== ITIH1, Inter-alpha-trypsin inhibitor heavy chain H1, Sus scrofa ==

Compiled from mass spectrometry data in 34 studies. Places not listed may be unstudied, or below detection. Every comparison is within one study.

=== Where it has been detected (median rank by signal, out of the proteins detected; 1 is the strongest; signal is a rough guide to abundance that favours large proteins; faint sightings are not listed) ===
- blood plasma	rank 40 of 1000 (1 study)
- blood serum	rank 43 of 320 (1 study)
- mandibular alveolar bone	rank 51 of 400 (1 study)
- maxillary alveolar bone	rank 54 of 430 (1 study)
- cerebrospinal fluid	rank 84 of 740 (1 study)
- lung	rank 280 of 6100 (1 study)
- breast	rank 240 of 2200 (1 study)
- right atrium	rank 450 of 5200 (1 study)
- lung upper lobe	rank 340 of 2900 (1 study)
- left ventricle	rank 510 of 5000 (1 study)
- lung	rank 440 of 2800 (2 studies, 410 to 470)
- right ventricle	rank 650 of 5000 (1 study)
- left atrium	rank 690 of 5200 (1 study)
- lung lower lobe	rank 580 of 3200 (1 study)
- heart left ventricle	rank 610 of 2400 (2 studies, 600 to 620)
- longissimus dorsi muscle	rank 960 of 5100 (1 study)
- artery	rank 660 of 2100 (1 study)
- adenohypophysis	rank 790 of 2600 (1 study)
- fermented sausage (Sus scrofa with Lactococcus lactis)	rank 680 of 1900 (1 study)
- liver	rank 660 of 1500 (1 study)
- heart	rank 640 of 1400 (1 study)
- endometrium	rank 1200 of 5100 (1 study)
- skeletal muscle (upper arm)	rank 730 of 1600 (1 study)
- skeletal muscle	rank 860 of 2100 (3 studies, 460 to 1300)
- granulosa cells	rank 1200 of 4300 (1 study)
- liver	rank 1200 of 3700 (2 studies, 880 to 1500)
- skeletal muscle (thigh)	rank 820 of 1700 (1 study)
- heart	rank 840 of 1700 (3 studies, 450 to 1100)
- glomerulus	rank 750 of 1400 (1 study)
- jejunum (Sus scrofa domesticus with Porcine epidemic diarrhea virus)	rank 720 of 1300 (1 study)
- jejunum	rank 820 of 1300 (1 study)
- distal colon	rank 1500 of 3200 (1 study)
- pancreas	rank 2600 of 6500 (2 studies, 2500 to 2800)
- jejunum	rank 2100 of 3500 (1 study)
- ileum	rank 2100 of 3300 (1 study)
- duodenum	rank 2300 of 3500 (1 study)

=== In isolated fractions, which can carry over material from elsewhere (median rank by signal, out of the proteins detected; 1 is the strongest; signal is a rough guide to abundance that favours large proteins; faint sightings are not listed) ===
- blood serum, depleted of abundant proteins	rank 13 of 390 (1 study)
- breast, decellularized extracellular matrix	rank 50 of 1300 (1 study)
- blood plasma, depleted of abundant proteins	rank 41 of 620 (2 studies, 22 to 60)
- heart, extracellular matrix	rank 120 of 530 (1 study)
- stomach, decellularized extracellular matrix	rank 130 of 660 (1 study)
- small intestine, decellularized extracellular matrix	rank 210 of 730 (1 study)

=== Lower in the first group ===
- blood plasma of female Yorkshire pigs depleted of abundant proteins, 36 h into the experiment | abdominal sepsis with early APRV vs sham laparotomy | 1.6× (n=4)